Proteins in colon contents of untreated adult male Kunming mice

Contents of the colon were collected from adult male Kunming mice that received no gavage. They served as controls in a study following orally given β-lactoglobulin and lysozyme, as native proteins or as amyloid fibrils, through the mouse gut. Luminal contents carry host proteins from shed epithelial cells, mucus, secretions and some blood, alongside any dietary material.

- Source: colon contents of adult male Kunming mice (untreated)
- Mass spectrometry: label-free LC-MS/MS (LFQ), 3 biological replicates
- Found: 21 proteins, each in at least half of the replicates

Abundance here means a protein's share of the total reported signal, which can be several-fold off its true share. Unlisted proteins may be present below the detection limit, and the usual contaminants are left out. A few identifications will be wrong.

1. Actg1, Actin, cytoplasmic 2 — 27%
2. Hba-a1, Alpha globin 1 — 19%
3. Ca1, Carbonic anhydrase 1 — 17%
4. Hbb-b1, Hemoglobin subunit beta-1 — 14%
5. Agr2, Anterior gradient protein 2 homolog — 5.6%
6. Defa42, Defensin, alpha, 42 — 3%
7. Defa29, Alpha-defensin 29 — 2.7%
8. Gapdh, Glyceraldehyde-3-phosphate dehydrogenase — 2.3%
9. Muc2, Mucin-2 — 1.7%
10. Krt19, Keratin, type I cytoskeletal 19 — 1.4%
11. Eef1a1/Eef1a2, Elongation factor 1-alpha 1 — 0.71%, detected in 2 of 3
12. Mptx1, Pentaxin — 0.71%
13. Tagln2, Transgelin-2 — 0.69%, detected in 2 of 3
14. Hspa8, Heat shock cognate 71 kDa protein — 0.66%, detected in 2 of 3
15. Reg3b, Regenerating islet-derived protein 3-beta — 0.51%
16. Calr, Calreticulin — 0.51%, detected in 2 of 3
17. Pdia3, Protein disulfide-isomerase A3 — 0.5%, detected in 2 of 3
18. Txn, Thioredoxin — 0.47%
19. Cox4i1, Cytochrome c oxidase subunit 4 isoform 1, mitochondrial — 0.4%, detected in 2 of 3
20. Fga, Fibrinogen alpha chain — 0.33%, detected in 2 of 3
21. Hsp90ab1, Heat shock protein HSP 90-beta — 0.17%, detected in 2 of 3

Colonic epithelial and goblet-cell products such as carbonic anhydrase 1, Agr2 and mucin-2 sit near the top, together with alpha-defensins and the lectins Reg3b and Mptx1. Hemoglobin chains are prominent and fibrinogen is also present, so some of the signal comes from blood.